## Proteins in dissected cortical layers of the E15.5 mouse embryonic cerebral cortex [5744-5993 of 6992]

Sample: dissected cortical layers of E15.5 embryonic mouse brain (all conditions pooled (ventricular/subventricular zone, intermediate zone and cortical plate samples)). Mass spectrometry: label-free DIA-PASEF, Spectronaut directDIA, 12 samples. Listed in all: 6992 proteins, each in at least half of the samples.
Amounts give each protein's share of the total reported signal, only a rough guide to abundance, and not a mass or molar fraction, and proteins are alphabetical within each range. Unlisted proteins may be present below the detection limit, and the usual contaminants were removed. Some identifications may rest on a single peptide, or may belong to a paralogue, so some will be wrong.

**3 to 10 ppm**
Uncharacterized protein C19orf47 homolog (2310022A10Rik); Protein AAR2 homolog (Aar2); L-aminoadipate-semialdehyde dehydrogenase-phosphopantetheinyl transferase (Aasdhppt); Alpha/beta hydrolase domain-containing protein 17A (Abhd17a); Tyrosine-protein kinase ABL2 (Abl2); Acyl-coenzyme A thioesterase 8 (Acot8); Disintegrin and metalloproteinase domain-containing protein 22 (Adam22); tRNA-specific adenosine deaminase 1 (Adat1); Probable inactive tRNA-specific adenosine deaminase-like protein 3 (Adat3); AarF domain-containing protein kinase 1 (Adck1); Arf-GAP with GTPase, ANK repeat and PH domain-containing protein 2 (Agap2); Alpha-methylacyl-CoA racemase (Amacr); Ankyrin repeat domain-containing protein 10 (Ankrd10); Anoctamin-6 (Ano6); ADP-ribosylation factor-related protein 1 (Arfrp1); Rho guanine nucleotide exchange factor (GEF) 26 (Arhgef26); Rho guanine nucleotide exchange factor 40 (Arhgef40); AT-rich interactive domain-containing protein 2 (Arid2); Armadillo repeat-containing X-linked protein 1 (Armcx1); Armadillo repeat-containing X-linked protein 2 (Armcx2); Arsenite methyltransferase (As3mt); ATPase family, AAA domain-containing 2B (Atad2b); Autophagy-related protein 9A (Atg9a); Phospholipid-transporting ATPase 11C (Atp11c); Plasma membrane calcium-transporting ATPase 4 (Atp2b4); Attractin (Atrn); Ataxin-3 (Atxn3); Aurora kinase B (Aurkb); Bcl-2-related ovarian killer protein (Bok).
Ribosome biogenesis protein BRX1 homolog (Brix1); Mitotic checkpoint serine/threonine-protein kinase BUB1 beta (Bub1b); Calcium-binding protein 39-like (Cab39l); Voltage-dependent R-type calcium channel subunit alpha-1E (Cacna1e); E3 ubiquitin-protein ligase Hakai (Cbll1); Cystathionine beta-synthase (Cbs); Coiled-coil domain-containing protein 174 (Ccdc174); Cadherin-6 (Cdh6); Centrosomal protein 192 (Cep192); Putative glutathione-specific gamma-glutamylcyclotransferase 2 (Chac2); Chromatin assembly factor 1 subunit A (Chaf1a); Cyclin-dependent kinases regulatory subunit 2 (Cks2); Claudin domain-containing protein 1 (Cldnd1); CKLF-like MARVEL transmembrane domain-containing protein 6 (Cmtm6); Connector enhancer of kinase suppressor of ras 2 (Cnksr2); Calponin-2 (Cnn2); Cytochrome c oxidase subunit 7A2-like, mitochondrial (Cox7a2l); Cytoplasmic polyadenylation element-binding protein 4 (Cpeb4); Carbamoyl-phosphate synthase [ammonia], mitochondrial (Cps1); Transcriptional repressor CTCF (Ctcf); Transmembrane reductase CYB561D2 (Cyb561d2); UPF0462 protein C4orf33 homolog (D3Ertd751e); Deoxycytidylate deaminase (Dctd); Microprocessor complex subunit DGCR8 (Dgcr8); Trans-1,2-dihydrobenzene-1,2-diol dehydrogenase (Dhdh); Disks large homolog 5 (Dlg5); Dystrophin (Dmd); Dystrophia myotonica WD repeat-containing protein (Dmwd); Zinc finger protein DPF3 (Dpf3).
Dymeclin (Dym); Cytoplasmic dynein 2 intermediate chain 2 (Dync2i2); Ephrin-A3 (Efna3); eIF-2-alpha kinase GCN2 (Eif2ak4); Bis(5'-adenosyl)-triphosphatase enpp4 (Enpp4); Protein EOLA1 (Eola1); DNA excision repair protein ERCC-1 (Ercc1); Extended synaptotagmin-2 (Esyt2); Protein FAM98A (Fam98a); F-box/LRR-repeat protein 15 (Fbxl15); F-box/WD repeat-containing protein 11 (Fbxw11); FERRY endosomal RAB5 effector complex subunit 3 (Ferry3); FHF complex subunit HOOK-interacting protein 1B (Fhip1b); Leucine-rich repeat transmembrane protein FLRT2 (Flrt2); Formin-like protein 1 (Fmnl1); Focadhesin (Focad); Forkhead box protein P1 (Foxp1); Forkhead box protein P4 (Foxp4); FAD-dependent oxidoreductase domain-containing protein 1 (Foxred1); FERM domain-containing protein 8 (Frmd8); UDP-glucose 4-epimerase (Gale); Polypeptide N-acetylgalactosaminyltransferase 17 (Galnt17); Gamma-glutamylcyclotransferase (Ggct); Predicted gene 7694 (Gm7694); G patch domain-containing protein 8 (Gpatch8); Golgi pH regulator (Gpr89); G-protein coupled receptor family C group 5 member B (Gprc5b); Glutamate receptor 1 (Gria1); General transcription factor IIH subunit 1 (Gtf2h1).
General transcription factor IIH subunit 2 (Gtf2h2); General transcription factor IIH subunit 5 (Gtf2h5); GTP-binding protein 8 (Gtpbp8); GDH/6PGL endoplasmic bifunctional protein (H6pd); HAUS augmin-like complex subunit 4 (Haus4); Hdc homolog, cell cycle regulator (Heca); Protein HEG homolog 1 (Heg1); Heparan-alpha-glucosaminide N-acetyltransferase (Hgsnat); High mobility group protein HMGI-C (Hmga2); Protein Hook homolog 1 (Hook1); Hormonally up-regulated neu tumor-associated kinase (Hunk); Iron-sulfur cluster assembly factor IBA57, mitochondrial (Iba57); Intraflagellar transport protein 56 (Ift56); DNA-binding protein SMUBP-2 (Ighmbp2); U3 small nucleolar ribonucleoprotein protein IMP4 (Imp4); Protein IMPACT (Impact); Insulin receptor substrate 2 (Irs2); Kelch repeat and BTB (POZ) domain-containing 7 (Kbtbd7); Potassium channel tetramerisation domain-containing 18 (Kctd18); Lysine-specific histone demethylase 1B (Kdm1b); Kelch domain-containing protein 10 (Klhdc10); Kelch-like protein 7 (Klhl7); Endoribonuclease LACTB2 (Lactb2); Laminin subunit gamma-1 (Lamc1); RNA polymerase-associated protein LEO1 (Leo1); Phospholysine phosphohistidine inorganic pyrophosphate phosphatase (Lhpp); Protein lin-9 homolog (Lin9); Volume-regulated anion channel subunit LRRC8C (Lrrc8c); Leucine-rich repeat neuronal protein 1 (Lrrn1).
Leucine-rich repeat and WD repeat-containing protein 1 (LRWD1); Transcription factor MafG (Mafg); MAGE family member E2 (Magee2); Lysosomal alpha-mannosidase (Man2b1); MAP/microtubule affinity-regulating kinase 4 (Mark4); Microtubule-associated serine/threonine-protein kinase 2 (Mast2); Protein MB21D2 (Mb21d2); MAM domain-containing glycosylphosphatidylinositol anchor protein 2 (Mdga2); Myocyte-specific enhancer factor 2D (Mef2d); Multiple epidermal growth factor-like domains protein 8 (Megf8); Multiple epidermal growth factor-like domains protein 9 (Megf9); RNA-binding E3 ubiquitin-protein ligase MEX3C (Mex3c); E3 ubiquitin-protein ligase MIB1 (Mib1); Mid1-interacting protein 1 (Mid1ip1); 39S ribosomal protein L48, mitochondrial (Mrpl48); Cytochrome b (Mt-Cyb); 5-formyltetrahydrofolate cyclo-ligase (Mthfsl); Translation initiation factor IF-3, mitochondrial (Mtif3); Unconventional myosin-Ic (Myo1c); Myelin transcription factor 1 (Myt1); N-alpha-acetyltransferase 11 (Naa11); Condensin-2 complex subunit D3 (Ncapd3); Condensin-2 complex subunit H2 (Ncaph2); Nuclear receptor coactivator 2 (Ncoa2); Neurogenic differentiation factor 2 (Neurod2); Peptide-N(4)-(N-acetyl-beta-glucosaminyl)asparagine amidase (Ngly1); NHS-like protein 1 (Nhsl1); Nucleolar protein 11 (Nol11); Neurogenic locus notch homolog protein 1 (Notch1).
Kinetochore-associated protein NSL1 homolog (Nsl1); Non-structural maintenance of chromosomes element 4 (Nsmce4a); BDNF/NT-3 growth factors receptor (Ntrk2); Origin recognition complex subunit 2 (Orc2); Oxysterol-binding protein-related protein 5 (Osbpl5); PAN2-PAN3 deadenylation complex subunit Pan3 (Pan3); Partitioning defective 6 homolog beta (Pard6b); POZ (BTB) and AT hook-containing zinc finger 1 (Patz1); PCNA-associated factor (Pclaf); Protein-L-isoaspartate O-methyltransferase domain-containing protein 2 (Pcmtd2); ProSAAS (Pcsk1n); Phosphodiesterase (Pde4b); Protein disulfide-isomerase A5 (Pdia5); Phosphoinositide-3-kinase-interacting protein 1 (Pik3ip1); Membrane-associated phosphatidylinositol transfer protein 1 (Pitpnm1); Pleckstrin homology domain-containing, family A member 5 (Plekha5); Pleckstrin homology domain-containing family O member 1 (Plekho1); Protein O-mannosyl-transferase 1 (Pomt1); Phosphopantothenoylcysteine decarboxylase (Ppcdc); Protein phosphatase PTC7 homolog (Pptc7); PRELI domain containing protein 3A (Prelid3a); 26S proteasome non-ATPase regulatory subunit 10 (Psmd10); Pentatricopeptide repeat-containing protein 2, mitochondrial (Ptcd2); N-acetyltaurine hydrolase (Pter); Pyridine nucleotide-disulfide oxidoreductase domain-containing protein 1 (Pyroxd1); UPF0415 protein C7orf25 homolog (Q91WD4); Sulfhydryl oxidase 2 (Qsox2); R3H domain-containing 1 (R3hdm1); E3 ubiquitin-protein ligase RAD18 (Rad18).
Ras-interacting protein 1 (Rasip1); RNA-binding protein 4 (Rbm4); RNA 3'-terminal phosphate cyclase-like protein (Rcl1); Raftlin-2 (Rftn2); Rho-related GTP-binding protein RhoC (Rhoc); E3 ubiquitin-protein ligase RING1 (Ring1); Required for meiotic nuclear division protein 1 homolog (Rmnd1); Ribonuclease T2-A (Rnaset2a/Rnaset2b); E3 ubiquitin-protein ligase RNF5 (Rnf5); RNA polymerase I-specific transcription initiation factor RRN3 (Rrn3); SANT and BTB domain regulator of class switch recombination (Sanbr); Syndecan-3 (Sdc3); Sec24-related gene family, member D (S. cerevisiae) (Sec24d); Selenoprotein K (Selenok); Semaphorin-5B (Sema5b); Selenide, water dikinase 2 (Sephs2); Serine incorporator 1 (Serinc1); N-lysine methyltransferase SETD6 (Setd6); Seizure 6-like protein (Sez6l); SH3 and multiple ankyrin repeat domains protein 1 (Shank1); Sialate O-acetylesterase (Siae); Paired amphipathic helix protein Sin3b (Sin3b); Histone RNA hairpin-binding protein (Slbp); Solute carrier family 22 member 23 (Slc22a23); Zinc transporter 6 (Slc30a6); Vesicular inhibitory amino acid transporter (Slc32a1); Choline transporter-like protein 1 (Slc44a1); Slit homolog 1 protein (Slit1); Mothers against decapentaplegic homolog 5 (Smad5).
Sterol O-acyltransferase 1 (Soat1); Transcription factor SOX-3 (Sox3); Transcription factor SOX-8 (Sox8); Serine palmitoyltransferase 1 (Sptlc1); Polyprenal reductase (Srd5a3); Serine racemase (Srr); Protein phosphatase Slingshot homolog 2 (Ssh2); CMP-N-acetylneuraminate-beta-galactosamide-alpha-2,3-sialyltransferase 2 (St3gal2); Alpha-N-acetylneuraminide alpha-2,8-sialyltransferase (St8sia1); Stromal interaction molecule 2 (Stim2); Stathmin-4 (Stmn4); Storkhead-box protein 2 (Stox2); Syntaxin-binding protein 4 (Stxbp4); TBC1 domain family member 12 (Tbc1d12); TBC1 domain family, member 16 (Tbc1d16); TBC1 domain family member 23 (Tbc1d23); TBC1 domain family member 5 (Tbc1d5); Poly [ADP-ribose] polymerase tankyrase-1 (Tnks); Trafficking kinesin-binding protein 1 (Trak1); Tripartite motif-containing protein 44 (Trim44); tRNA (guanine(26)-N(2))-dimethyltransferase (Trmt1); Short transient receptor potential channel 4-associated protein (Trpc4ap); TSC22 domain family protein 4 (Tsc22d4); 18S rRNA aminocarboxypropyltransferase (Tsr3); TELO2-interacting protein 1 homolog (Tti1); TELO2-interacting protein 2 (Tti2); Protein tweety homolog 1 (Ttyh1); Gamma-taxilin (Txlng); S-adenosyl-L-methionine-dependent tRNA 4-demethylwyosine synthase TYW1 (Tyw1).
Ubiquitin-conjugating enzyme E2 E2 (Ube2e2); UBX domain-containing protein 2B (Ubxn2b); Serine/threonine-protein kinase ULK1 (Ulk1); Ubiquitin carboxyl-terminal hydrolase 25 (Usp25); Ubiquitin-specific peptidase 35 (Usp35); U3 small nucleolar RNA-associated protein 18 homolog (Utp18); Serine/threonine-protein kinase VRK2 (Vrk2); WD repeat and FYVE domain-containing protein 2 (Wdfy2); WD repeat-containing protein 35 (Wdr35); WD repeat-containing protein 75 (Wdr75); WD repeat-containing protein 81 (Wdr81); PAT complex subunit Asterix (Wdr83os); WW domain-containing oxidoreductase (Wwox); AN1-type zinc finger protein 3 (Zfand3); Zinc finger MIZ domain-containing protein 2 (Zmiz2); Zinc finger protein 280D (Znf280d); Zinc finger protein 316 (Znf316); Outer kinetochore KNL1 complex subunit ZWINT (Zwint).